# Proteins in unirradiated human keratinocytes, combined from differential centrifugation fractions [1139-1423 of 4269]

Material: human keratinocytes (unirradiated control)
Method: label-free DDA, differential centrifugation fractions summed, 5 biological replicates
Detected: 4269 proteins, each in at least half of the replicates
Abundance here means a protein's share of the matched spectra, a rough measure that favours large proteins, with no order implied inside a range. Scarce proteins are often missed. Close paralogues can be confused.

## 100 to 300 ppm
gene name	protein
ABCC1	Multidrug resistance-associated protein 1
ABCD3	ATP-binding cassette sub-family D member 3
ACAA1	3-ketoacyl-CoA thiolase, peroxisomal
ACACB/ACACA	Acetyl-CoA carboxylase 2
ACAT2	Acetyl-CoA acetyltransferase, cytosolic
ACOT7	Cytosolic acyl coenzyme A thioester hydrolase
ACOT9	Acyl-coenzyme A thioesterase 9, mitochondrial
ACTL6B/ACTL6A	Actin-like protein 6B
ADK	Adenosine kinase
ADRM1	Proteasomal ubiquitin receptor ADRM1
ADSS2/ADSS1	Adenylosuccinate synthetase isozyme 2
AIMP2	Aminoacyl tRNA synthase complex-interacting multifunctional protein 2
ALDH16A1	Aldehyde dehydrogenase family 16 member A1
ALDH4A1	Delta-1-pyrroline-5-carboxylate dehydrogenase, mitochondrial
ANK3	Ankyrin-3
AP1B1	AP-1 complex subunit beta-1
AP1G1	AP-1 complex subunit gamma-1
AP2M1	AP-2 complex subunit mu
ARHGEF1	Rho guanine nucleotide exchange factor 1
ARL8B	ADP-ribosylation factor-like protein 8B
ARPC1A	Actin-related protein 2/3 complex subunit 1A
ARPC5	Actin-related protein 2/3 complex subunit 5
ATG3	Ubiquitin-like-conjugating enzyme ATG3
ATL3	Atlastin-3
ATP2B1	Plasma membrane calcium-transporting ATPase 1
ATP5ME	ATP synthase F(0) complex subunit e, mitochondrial
ATP6V1B2	V-type proton ATPase subunit B, brain isoform
ATP6V1E1/ATP6V1E2	V-type proton ATPase subunit E 1
ATP6V1G1/ATP6V1G2	V-type proton ATPase subunit G 1
BAG6	Large proline-rich protein BAG6
BCL2L13	Bcl-2-like protein 13
BOLA2	BolA-like protein 2
BZW2	eIF5-mimic protein 1
CALU	Calumenin
CD9	CD9 antigen
CDK14/CDK1/CDK16/…	Cyclin-dependent kinase 14
CHLSN	Protein cholesin
CISD1	CDGSH iron-sulfur domain-containing protein 1
CLPX	ATP-dependent clpX-like chaperone, mitochondrial
CNOT1	CCR4-NOT transcription complex subunit 1
COASY	Bifunctional coenzyme A synthase
COPG2	Coatomer subunit gamma-2
CORO2A	Coronin-2A
COX6A1	Cytochrome c oxidase subunit 6A1, mitochondrial
COX6C	Cytochrome c oxidase subunit 6C
COX7C	Cytochrome c oxidase subunit 7C, mitochondrial
CPNE1	Copine-1
CPT2	Carnitine O-palmitoyltransferase 2, mitochondrial
CSK/MATK	Tyrosine-protein kinase CSK
CSTF2	Cleavage stimulation factor subunit 2
CYB5R1	NADH-cytochrome b5 reductase 1
DBT	Lipoamide acyltransferase component of branched-chain alpha-keto acid dehydrogenase complex, mitochondrial
DDTL/DDT	D-dopachrome decarboxylase-like protein
DDX27	Probable ATP-dependent RNA helicase DDX27
DDX42	ATP-dependent RNA helicase DDX42
DDX46	Probable ATP-dependent RNA helicase DDX46
DEK	Protein DEK
DNAJB11	DnaJ homolog subfamily B member 11
DNAJC11	DnaJ homolog subfamily C member 11
DNAJC2	DnaJ homolog subfamily C member 2
DNAJC3	DnaJ homolog subfamily C member 3
DPM1	Dolichol-phosphate mannosyltransferase subunit 1
DRG1	Developmentally-regulated GTP-binding protein 1
DYNLRB2/DYNLRB1	Dynein light chain roadblock-type 2
ECH1	Delta(3,5)-Delta(2,4)-dienoyl-CoA isomerase, mitochondrial
ECI1	Enoyl-CoA delta isomerase 1, mitochondrial
ECI2	Enoyl-CoA delta isomerase 2
EEF1A2	Elongation factor 1-alpha 2
EIF3K	Eukaryotic translation initiation factor 3 subunit K
EIF4A2	Eukaryotic initiation factor 4A-II
EIF4B	Eukaryotic translation initiation factor 4B
ELOC	Elongin-C
EMC2	ER membrane protein complex subunit 2
EMD	Emerin
EPHB2	Ephrin type-B receptor 2
EPS8	Epidermal growth factor receptor kinase substrate 8
ERBB2	Receptor tyrosine-protein kinase erbB-2
ERBIN	Erbin
ERLIN1	Erlin-1
ERMP1	Endoplasmic reticulum metallopeptidase 1
ESRP1	Epithelial splicing regulatory protein 1
EXOC4	Exocyst complex component 4
EXOC8	Exocyst complex component 8
FAU	Ubiquitin-like FUBI-ribosomal protein eS30 fusion protein
FBLIM1	Filamin-binding LIM protein 1
G3BP2	Ras GTPase-activating protein-binding protein 2
GALE	UDP-glucose 4-epimerase
GALNT7	N-acetylgalactosaminyltransferase 7
GATD3	Glutamine amidotransferase-like class 1 domain-containing protein 3, mitochondrial
GET3	ATPase GET3
GIGYF2	GRB10-interacting GYF protein 2
GIT1	ARF GTPase-activating protein GIT1
GLOD4	Glyoxalase domain-containing protein 4
GLUL	Glutamine synthetase
GNA13	Guanine nucleotide-binding protein subunit alpha-13
GNG12	Guanine nucleotide-binding protein G(I)/G(S)/G(O) subunit gamma-12
GRB7	Growth factor receptor-bound protein 7
GRPEL1	GrpE protein homolog 1, mitochondrial
GSR	Glutathione reductase, mitochondrial
GSS	Glutathione synthetase
GTF2I/GTF2IRD2B/GTF2IRD2	General transcription factor II-I
H1-10	Histone H1.10
H2AZ1/H2AZ2	Histone H2A.Z
HARS1	Histidine--tRNA ligase, cytoplasmic
HAT1	Histone acetyltransferase type B catalytic subunit
HDAC2	Histone deacetylase 2
HGS	Hepatocyte growth factor-regulated tyrosine kinase substrate
HIBADH	3-hydroxyisobutyrate dehydrogenase, mitochondrial
HIBCH	3-hydroxyisobutyryl-CoA hydrolase, mitochondrial
HLA-F	HLA class I histocompatibility antigen, alpha chain F
HP1BP3	Heterochromatin protein 1-binding protein 3
HTATIP2	Protein HTATIP2
IDH3G	Isocitrate dehydrogenase [NAD] subunit gamma, mitochondrial
ILVBL	2-hydroxyacyl-CoA lyase 2
IPO9	Importin-9
KPNA2	Importin subunit alpha-1
KPNA3	Importin subunit alpha-4
LGALS1	Galectin-1
LMO7	LIM domain only protein 7
LPCAT2	Lysophosphatidylcholine acyltransferase 2
LRRC1	Leucine-rich repeat-containing protein 1
LSG1	Large subunit GTPase 1 homolog
LSR	Lipolysis-stimulated lipoprotein receptor
LUZP1	Leucine zipper protein 1
LYN/HCK	Tyrosine-protein kinase Lyn
LYPLA1	Acyl-protein thioesterase 1
MACF1	Microtubule-actin cross-linking factor 1, isoforms 1/2/3/4/5
MACROD1	ADP-ribose glycohydrolase MACROD1
MAGOH	Protein mago nashi homolog
MANF	Mesencephalic astrocyte-derived neurotrophic factor
MAPRE2	Microtubule-associated protein RP/EB family member 2
MARK2	Serine/threonine-protein kinase MARK2
MAT2A/MAT1A	S-adenosylmethionine synthase isoform type-2
MAT2B	Methionine adenosyltransferase 2 subunit beta
MCCC1	Methylcrotonoyl-CoA carboxylase subunit alpha, mitochondrial
MFN2	Mitofusin-2
MIA3	Transport and Golgi organization protein 1 homolog
MICOS13	MICOS complex subunit MIC13
MIF	Macrophage migration inhibitory factor
MIX23	Protein MIX23
MKI67	Proliferation marker protein Ki-67
MLEC	Malectin
MPP2/PALS2	MAGUK p55 subfamily member 2
MRPL12	Large ribosomal subunit protein bL12m
MRPL15	Large ribosomal subunit protein uL15m
MRPS9	Small ribosomal subunit protein uS9m
MRRF	Ribosome-recycling factor, mitochondrial
MTPN	Myotrophin
MTREX	Exosome RNA helicase MTR4
NAA16/NAA15	N-alpha-acetyltransferase 16, NatA auxiliary subunit
NAMPT	Nicotinamide phosphoribosyltransferase
NAT10	RNA cytidine acetyltransferase
NCSTN	Nicastrin
NDUFB8	NADH dehydrogenase [ubiquinone] 1 beta subcomplex subunit 8, mitochondrial
NDUFS5	NADH dehydrogenase [ubiquinone] iron-sulfur protein 5
NDUFS8	NADH dehydrogenase [ubiquinone] iron-sulfur protein 8, mitochondrial
NDUFV2	NADH dehydrogenase [ubiquinone] flavoprotein 2, mitochondrial
NELFE	Negative elongation factor E
NIPSNAP1	Protein NipSnap homolog 1
NPTN	Neuroplastin
NQO1	NAD(P)H dehydrogenase [quinone] 1
NUFIP2	FMR1-interacting protein NUFIP2
OSBP/OSBP2	Oxysterol-binding protein 1
OSTF1	Osteoclast-stimulating factor 1
PAFAH1B2	Platelet-activating factor acetylhydrolase IB subunit alpha2
PDLIM2	PDZ and LIM domain protein 2
PDLIM4	PDZ and LIM domain protein 4
PDLIM7	PDZ and LIM domain protein 7
PFDN2	Prefoldin subunit 2
PFDN6	Prefoldin subunit 6
PFKL	ATP-dependent 6-phosphofructokinase, liver type
PGAM5	Serine/threonine-protein phosphatase PGAM5, mitochondrial
PLCD3	1-phosphatidylinositol 4,5-bisphosphate phosphodiesterase delta-3
POF1B	Protein POF1B
PPFIBP2	Liprin-beta-2
PPP1R12A	Protein phosphatase 1 regulatory subunit 12A
PPT1	Palmitoyl-protein thioesterase 1
PREP	Prolyl endopeptidase
PRMT5	Protein arginine N-methyltransferase 5
PROM2	Prominin-2
PRPS2	Ribose-phosphate pyrophosphokinase 2
PRRC2A	Protein PRRC2A
PSMB10	Proteasome subunit beta type-10
PSMB2	Proteasome subunit beta type-2
PSMB6	Proteasome subunit beta type-6
PSMB9	Proteasome subunit beta type-9
PSMD14	26S proteasome non-ATPase regulatory subunit 14
PSMD6	26S proteasome non-ATPase regulatory subunit 6
PSMF1	Proteasome inhibitor PI31 subunit
PTGES	Prostaglandin E synthase
PTGR1	Prostaglandin reductase 1
PTRH2	Peptidyl-tRNA hydrolase 2, mitochondrial
PURB/PURG	Transcriptional regulator protein Pur-beta
PYM1	Partner of Y14 and mago
RAB3B/RAB35/RAB30/…	Ras-related protein Rab-3B
RAB6A/RAB6B	Ras-related protein Rab-6A
RABL6	Rab-like protein 6
RBM4	RNA-binding protein 4
RECQL	ATP-dependent DNA helicase Q1
RHOT2	Mitochondrial Rho GTPase 2
RIC8A	Chaperone Ric-8A
RMDN1	Regulator of microtubule dynamics protein 1
RPA3	Replication protein A 14 kDa subunit
RPL21	Large ribosomal subunit protein eL21
RPL34	Large ribosomal subunit protein eL34
RPL35A	Large ribosomal subunit protein eL33
RPS26/RPS26P11	Small ribosomal subunit protein eS26
RPS6KA2/RPS6KA1/MASTL/…	Ribosomal protein S6 kinase alpha-2
RRAS2	Ras-related protein R-Ras2
RSL1D1	Ribosomal L1 domain-containing protein 1
SAFB2	Scaffold attachment factor B2
SAMHD1	Deoxynucleoside triphosphate triphosphohydrolase SAMHD1
SAMM50	Sorting and assembly machinery component 50 homolog
SARNP	SAP domain-containing ribonucleoprotein
SART3	Spliceosome associated factor 3, U4/U6 recycling protein
SBDS	Ribosome maturation protein SBDS
SCAMP2	Secretory carrier-associated membrane protein 2
SCAMP3	Secretory carrier-associated membrane protein 3
SCCPDH	Saccharopine dehydrogenase-like oxidoreductase
SCRN1	Secernin-1
SEC61A1/SEC61A2	Protein transport protein Sec61 subunit alpha isoform 1
SLC16A1	Monocarboxylate transporter 1
SLC25A12	Electrogenic aspartate/glutamate antiporter SLC25A12, mitochondrial
SLC27A2	Long-chain fatty acid transport protein 2
SLC27A3	Long-chain fatty acid transport protein 3
SLC27A4	Long-chain fatty acid transport protein 4
SLC2A1	Solute carrier family 2, facilitated glucose transporter member 1
SLTM	SAFB-like transcription modulator
SMAD9/SMAD3/SMAD1/…	Mothers against decapentaplegic homolog 9
SNRPE	Small nuclear ribonucleoprotein E
SNU13	NHP2-like protein 1
SNX1	Sorting nexin-1
SNX2	Sorting nexin-2
SOD2	Superoxide dismutase [Mn], mitochondrial
SOX15	Transcription factor SOX-15
SRI	Sorcin
SRP72	Signal recognition particle subunit SRP72
SRP9	Signal recognition particle 9 kDa protein
SRRT	Serrate RNA effector molecule homolog
SRSF10/SRSF12	Serine/arginine-rich splicing factor 10
SRSF2	Serine/arginine-rich splicing factor 2
SRSF6	Serine/arginine-rich splicing factor 6
STX4	Syntaxin-4
STXBP3	Syntaxin-binding protein 3
SUB1	Activated RNA polymerase II transcriptional coactivator p15
SUCLG2	Succinate--CoA ligase [GDP-forming] subunit beta, mitochondrial
TACC2	Transforming acidic coiled-coil-containing protein 2
TBC1D2	TBC1 domain family member 2A
TBCA	Tubulin-specific chaperone A
TBL2	Transducin beta-like protein 2
TCERG1	Transcription elongation regulator 1
TFAM	Transcription factor A, mitochondrial
TFG	Protein TFG
THEM6	Protein THEM6
TIMM13	Mitochondrial import inner membrane translocase subunit Tim13
TIMM50	Mitochondrial import inner membrane translocase subunit TIM50
TIMM9	Mitochondrial import inner membrane translocase subunit Tim9
TM9SF3	Transmembrane 9 superfamily member 3
TMX2	Thioredoxin-related transmembrane protein 2
TOMM22	Mitochondrial import receptor subunit TOM22 homolog
TOP1/TOP1MT	DNA topoisomerase 1
TOP2A	DNA topoisomerase 2-alpha
TOR1AIP1	Torsin-1A-interacting protein 1
TP53	Cellular tumor antigen p53
TRIOBP	TRIO and F-actin-binding protein
TSFM	Elongation factor Ts, mitochondrial
TSR1	Pre-rRNA-processing protein TSR1 homolog
TWF1	Twinfilin-1
U2SURP	U2 snRNP-associated SURP motif-containing protein
UBA5	Ubiquitin-like modifier-activating enzyme 5
UBE2I	SUMO-conjugating enzyme UBC9
UBE2V1	Ubiquitin-conjugating enzyme E2 variant 1
UBTF	Nucleolar transcription factor 1
UBXN4	UBX domain-containing protein 4
UCHL3	Ubiquitin carboxyl-terminal hydrolase isozyme L3
USP14	Ubiquitin carboxyl-terminal hydrolase 14
USP7	Ubiquitin carboxyl-terminal hydrolase 7
VAMP8	Vesicle-associated membrane protein 8
VPS29	Vacuolar protein sorting-associated protein 29
WASF2	Actin-binding protein WASF2
WASL	Actin nucleation-promoting factor WASL
WBP11	WW domain-binding protein 11
WIPF2	WAS/WASL-interacting protein family member 2
XPO5	Exportin-5
YKT6	Synaptobrevin homolog YKT6